**Daphnia magna Uncharacterized protein (APZ42_033287)**

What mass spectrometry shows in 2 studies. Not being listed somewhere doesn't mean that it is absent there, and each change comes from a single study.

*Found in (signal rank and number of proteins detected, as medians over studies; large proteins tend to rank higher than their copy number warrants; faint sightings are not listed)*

- whole organism; no. 120 of 2300 (1 study)
- whole body; no. 250 of 4400 (1 study)
- gut; no. 920 of 5000 (1 study)